## FOL2 GTP cyclohydrolase 1 in Saccharomyces cerevisiae

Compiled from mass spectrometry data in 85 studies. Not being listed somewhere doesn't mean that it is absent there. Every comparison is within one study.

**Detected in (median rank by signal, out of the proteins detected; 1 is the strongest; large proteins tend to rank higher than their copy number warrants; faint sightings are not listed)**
- cultured cells	no. 1000 of 3200 (77 studies, middle half 820 to 1200)
- meiotic cells	no. 1700 of 2600 (1 study)

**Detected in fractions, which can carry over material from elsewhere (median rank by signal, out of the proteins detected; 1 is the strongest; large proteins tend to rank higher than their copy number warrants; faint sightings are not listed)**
- cultured cells, nucleus	no. 600 of 3400 (1 study)
- cultured cells, cytosol	no. 710 of 2600 (1 study)
- cultured cells, 12,000 g pellet	no. 940 of 3600 (1 study)
- cultured cells, 24,000 g pellet	no. 970 of 3400 (1 study)
- cultured cells, chromatin	no. 1100 of 4600 (1 study)
- cultured cells, 6,000 g pellet	no. 1200 of 4000 (1 study)

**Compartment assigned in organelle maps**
- cytosol	yeast cells
- vacuole	yeast cells

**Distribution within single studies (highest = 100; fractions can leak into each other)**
- fractions of cultured cells: whole 100, crude membranes 63, carbonate-washed membranes 48, ER membranes, Rtn1 immunoisolation 34
- fractions of cultured cells: cytosol 100, 12,000 g pellet 79, 6,000 g pellet 77, 24,000 g pellet 66, down to 3,000 g pellet 36

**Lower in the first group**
- tunicamycin (4 h) vs untreated, in wild-type Saccharomyces cerevisiae cells grown in SCD medium: 1.6x (n=4)

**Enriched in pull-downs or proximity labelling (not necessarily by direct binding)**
- Lsm1-TAP pull-down vs total extract, in TAP-tag purifications from Saccharomyces cerevisiae cells vs total protein extract of Saccharomyces cerevisiae cells: 60x (n=3)
- Pab1-TAP pull-down vs total extract, in TAP-tag purifications from Saccharomyces cerevisiae cells vs total protein extract of Saccharomyces cerevisiae cells: 12x (n=3)
- Pat1-TAP pull-down vs total extract, in TAP-tag purifications from Saccharomyces cerevisiae cells vs total protein extract of Saccharomyces cerevisiae cells: 11x (n=3)
- GFP-Atg11 pull-down vs GFP alone, in anti-GFP pull-downs from phosphate-starved Saccharomyces cerevisiae cells: 16x (n=4)

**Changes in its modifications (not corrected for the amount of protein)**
- S23 phosphorylation (P51601): rim15 deletion vs wild type, both treated with rapamycin for 1 h, in Saccharomyces cerevisiae cells grown in synthetic dextrose complete medium: 2x higher (n=3)
- S23 phosphorylation (P51601): 8 days of starvation vs exponential growth, both untreated, in Saccharomyces cerevisiae cells grown in SD medium: 6.3x higher (n=3)
- S23 phosphorylation (P51601): nitrogen starvation vs exponential growth, wild type, in Saccharomyces cerevisiae wild-type cells grown in synthetic dextrose complete medium: 1.7x higher (n=6)
- T15 phosphorylation (P51601): rapamycin for 1 h vs untreated, in npr1 deletion cells, in Saccharomyces cerevisiae cells grown in synthetic dextrose complete medium: 4x higher (n=3)
- T15 phosphorylation (P51601): PKA inhibitor vs untreated, in exponential growth, in Saccharomyces cerevisiae cells grown in SD medium: 11x higher (n=3)
- T15 phosphorylation (P51601): heat shock vs exponential growth, both untreated, in Saccharomyces cerevisiae cells grown in SD medium: 21x higher (n=3)
- T15 phosphorylation (P51601): nitrogen starvation vs exponential growth, wild type, in Saccharomyces cerevisiae wild-type cells grown in synthetic dextrose complete medium: 2.2x higher (n=6)
- T84 phosphorylation (P51601): nitrogen starvation vs exponential growth, wild type, in Saccharomyces cerevisiae wild-type cells grown in synthetic dextrose complete medium: 1.7x lower (n=6)